## Tnc (Tenascin), Mus musculus (entries 1 to 154 of 308)

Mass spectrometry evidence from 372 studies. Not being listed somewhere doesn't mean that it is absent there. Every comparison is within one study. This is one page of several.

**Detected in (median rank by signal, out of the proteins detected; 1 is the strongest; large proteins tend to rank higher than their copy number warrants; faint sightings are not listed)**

• podocytes — #23 of 7400 (1 study)
• amniotic fluid — #27 of 530 (1 study)
• spinal cord neural stem cells — #87 of 5400 (1 study)
• pulmonary artery smooth muscle cells — #57 of 2200 (1 study)
• lung fibroblasts — #120 of 7100 (1 study)
• humerus — #23 of 240 (1 study)
• pancreatic ductal adenocarcinoma xenograft (Homo sapiens with Mus musculus) — #82 of 2800 (1 study)
• forepaw — #150 of 3500 (1 study)
• ear dermis — #130 of 2000 (1 study)
• colon (Mus musculus with Citrobacter rodentium) — #280 of 4700 (1 study)
• embryo head — #380 of 7400 (1 study)
• synovial fluid — #220 of 2000 (1 study)
• tendon — #240 of 2300 (3 studies, 6 to 490)
• diaphragm — #390 of 6100 (1 study)
• cecum — #350 of 4200 (1 study)
• intestinal smooth muscle — #180 of 960 (1 study)
• jejunum — #460 of 5400 (3 studies, 430 to 2800)
• hippocampal slice culture — #260 of 1800 (1 study)
• fibroblasts — #600 of 7900 (1 study)
• thymus — #650 of 7900 (2 studies, 400 to 890)
• colon — #470 of 3300 (12 studies, middle half 220 to 1100)
• skin — #660 of 5500 (2 studies, 33 to 1300)
• aortic arch — #290 of 1000 (2 studies, 170 to 410)
• cornea (Mus musculus with Homo sapiens) — #260 of 830 (1 study)
• intestinal villus — #300 of 1000 (1 study)
• stomach — #850 of 7700 (3 studies, 750 to 2200)
• large intestine — #840 of 7300 (1 study)
• urine — #260 of 610 (3 studies, 220 to 320)
• ileum (Mus musculus with Schistosoma mansoni) — #370 of 1100 (1 study)
• hepatocellular carcinoma tumor — #380 of 1100 (1 study)
• ileum — #470 of 1600 (3 studies, 160 to 540)
• MPC3 cells — #610 of 2500 (1 study)
• thoracic aorta — #1100 of 7900 (1 study)
• ascites — #480 of 1500 (2 studies, 430 to 520)
• cortical neurons (Mus musculus with West Nile virus) — #870 of 4800 (1 study)
• blood plasma — #360 of 830 (11 studies, middle half 250 to 440)
• cornea — #400 of 1000 (2 studies, 280 to 510)
• pericytes — #900 of 5000 (1 study)
• ovary — #1100 of 6900 (2 studies, 180 to 2000)
• kidney glomerulus — #1200 of 8800 (1 study)
• thalamus — #1300 of 8800 (1 study)
• bronchoalveolar lavage fluid — #490 of 1300 (2 studies, 470 to 510)
• spinal cord stem cell cultures — #1200 of 7700 (1 study)
• glomerulus — #1100 of 6100 (5 studies, 300 to 3300)
• embryonic fibroblasts — #1100 of 6400 (17 studies, middle half 600 to 1900)
• proximal colon — #1100 of 5900 (1 study)
• distal colon — #1100 of 6000 (1 study)
• extensor digitorum longus muscle — #860 of 3400 (2 studies, 800 to 910)
• blood serum — #430 of 840 (3 studies, 130 to 460)
• cecal submucosal edema — #680 of 2100 (1 study)
• aorta — #920 of 3600 (5 studies, 380 to 1800)
• cortical astrocytes — #1200 of 6500 (1 study)
• cortical thymic epithelial cells — #840 of 2900 (1 study)
• flexor digitorum brevis muscle — #650 of 1700 (1 study)
• neural progenitor cells — #680 of 1700 (2 studies, 270 to 1100)
• corpus callosum — #1200 of 5100 (2 studies, 770 to 1600)
• cochlea — #650 of 1500 (1 study)
• soleus muscle — #1200 of 4800 (5 studies, 970 to 2900)
• glomeruli — #1700 of 9700 (1 study)
• cerebellum — #1000 of 3600 (11 studies, middle half 550 to 1300)
• intestinal crypt (Paneth cell-enriched) — #550 of 1000 (1 study)
• intestine — #1400 of 6000 (4 studies, 530 to 1800)
• cerebral cortex — #1500 of 6300 (11 studies, middle half 1000 to 2200)
• kidney abscess (Mus musculus with Staphylococcus aureus) — #910 of 2100 (1 study)
• back skin — #1200 of 3600 (1 study)
• muscle-tendon junction — #1200 of 3400 (1 study)
• small intestine — #1600 of 6000 (2 studies, 1500 to 1700)
• hippocampus — #1400 of 4500 (29 studies, middle half 810 to 2500)
• skeletal muscle — #1300 of 3700 (6 studies, 660 to 1900)
• brain — #1700 of 5800 (35 studies, middle half 730 to 2800)
• cerebrospinal fluid — #990 of 1900 (3 studies, 690 to 1100)
• colon epithelial cells — #1900 of 7300 (2 studies, 1600 to 2200)
• cortico-hippocampal neurons — #1400 of 3800 (1 study)
• blood myeloid cells — #1800 of 6000 (1 study)
• cardiac outflow tract — #1900 of 6200 (1 study)
• abscess interface (Mus musculus with Staphylococcus aureus) — #1100 of 2200 (1 study)
• brainstem — #1800 of 5000 (2 studies, 1600 to 2100)
• calvaria — #1800 of 4600 (1 study)
• hippocampal graft (Homo sapiens with Mus musculus) — #2400 of 7600 (1 study)
• midbrain — #1900 of 5100 (1 study)
• paw skin — #2300 of 6900 (2 studies, 2000 to 2700)
• kidney — #2200 of 6000 (11 studies, middle half 1700 to 2700)
• sciatic nerve — #2300 of 6700 (4 studies, 1300 to 4800)
• hippocampal neurons — #2400 of 7300 (2 studies, 1600 to 3300)
• tenocytes — #2300 of 6200 (1 study)
• striatum — #2300 of 5700 (7 studies, 620 to 3500)
• colon epithelium (Mus musculus with Citrobacter rodentium) — #2400 of 6300 (1 study)
• lung tumor — #2300 of 5500 (1 study)
• prefrontal cortex — #2400 of 5600 (4 studies, 930 to 2500)
• spinal cord — #2300 of 5300 (2 studies, 970 to 3600)
• tibialis anterior muscle — #1700 of 2500 (2 studies, 1300 to 2000)
• liver — #2600 of 5700 (33 studies, middle half 1700 to 3500)
• neuroblastoma tumor — #3100 of 8200 (2 studies, 3000 to 3200)
• embryonic stem cells — #2900 of 6800 (3 studies, 2700 to 4100)
• lymph node fibroblastic reticular cells — #1900 of 2800 (1 study)
• skin fibroblasts — #2700 of 5400 (1 study)
• cultured microglia — #3100 of 7000 (1 study)
• lung — #2700 of 5400 (10 studies, middle half 2200 to 3300)
• bone marrow — #3200 of 7600 (2 studies, 2800 to 3600)
• spleen — #3200 of 7500 (9 studies, middle half 2000 to 3700)
• cortical neurons — #2900 of 6000 (5 studies, 800 to 3600)
• femur — #2300 of 3700 (2 studies, 180 to 4400)
• muscle — #2200 of 3500 (2 studies, 2000 to 2400)
• quadriceps muscle — #2400 of 4000 (3 studies, 670 to 3100)
• gastrocnemius muscle — #2400 of 3800 (2 studies, 2200 to 2500)
• NIH-3T3 cells — #2700 of 4900 (1 study)
• retina — #3200 of 6500 (2 studies, 1600 to 4700)
• KP-1 cells — #2400 of 3600 (1 study)
• nucleus pulposus — #2600 of 4300 (1 study)
• neural stem cells — #3300 of 6500 (2 studies, 520 to 6100)
• heart — #2700 of 4100 (4 studies, 460 to 3500)
• brown adipose tissue — #3800 of 7900 (1 study)
• forearm bone — #3400 of 6400 (1 study)
• somites — #3800 of 7800 (1 study)
• cortex — #2800 of 4200 (1 study)
• cortical cultures — #2800 of 4200 (1 study)
• primary myoblasts — #3400 of 5000 (2 studies, 2500 to 4200)
• gonadal white adipocytes — #4200 of 7600 (1 study)
• pelvis — #3700 of 6100 (1 study)
• posterior presomitic mesoderm — #4300 of 7800 (1 study)
• anterior presomitic mesoderm — #4400 of 7800 (1 study)
• cardiomyocytes — #3700 of 5500 (1 study)
• visceral adipose tissue — #4800 of 8700 (1 study)
• hypothalamus — #4300 of 7100 (2 studies, 4300 to 4400)
• NSC-34 cells — #4100 of 6300 (1 study)
• subcutaneous adipose tissue — #4900 of 8700 (1 study)
• bone marrow-derived macrophages — #4700 of 8000 (2 studies, 4500 to 5000)
• N9 microglia — #4400 of 6300 (1 study)
• spermatocytes — #4700 of 7000 (1 study)
• primary neurons — #5500 of 9200 (1 study)
• C2C12 cells — #5000 of 7200 (1 study)
• CD8+ T cells — #5300 of 7700 (1 study)

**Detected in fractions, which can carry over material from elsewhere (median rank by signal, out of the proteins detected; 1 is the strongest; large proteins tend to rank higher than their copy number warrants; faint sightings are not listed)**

• SCLC cells, extracellular vesicles — #1 of 2300 (1 study)
• MC3T3-E1 osteoblasts, extracellular vesicles — #5 of 650 (1 study)
• C2C12 cells, extracellular vesicles — #5 of 540 (1 study)
• brain endothelial cells, culture medium — #12 of 2000 (1 study)
• mouse embryonic fibroblasts, extracellular vesicles — #6 of 380 (1 study)
• astrocytes, culture medium — #18 of 3400 (1 study)
• dermal microvascular endothelial cells, extracellular vesicles — #19 of 3300 (1 study)
• primary neurons, culture medium — #12 of 470 (1 study)
• dermal fibroblasts, extracellular matrix — #8 of 180 (2 studies, 4 to 13)
• C2C12 myotubes, culture medium — #31 of 1200 (1 study)
• tail tendon, soluble fraction — #52 of 2600 (1 study)
• HEp3 xenograft tumor, extracellular matrix (Homo sapiens with Mus musculus) — #14 of 180 (1 study)
• dermal fibroblasts, culture medium — #29 of 510 (3 studies, 6 to 31)
• tail tendon, high salt/SDS extract — #59 of 1100 (1 study)
• keratinocytes, culture medium — #32 of 330 (1 study)
• pancreas, extracellular matrix-enriched fraction — #63 of 1200 (1 study)
• pancreatic stellate cells, culture medium — #38 of 260 (1 study)
• blood plasma, extracellular vesicles (Mus musculus with Homo sapiens with Plasmodium vivax) — #39 of 250 (1 study)
• MC3T3-E1 cells, matrix vesicles — #160 of 1600 (1 study)
• urinary bladder, integral membranes — #190 of 1800 (1 study)
• cortical cultures, culture medium — #300 of 2500 (1 study)
• cortical cultures, culture medium (Mus musculus with Human alphaherpesvirus 1) — #370 of 2600 (1 study)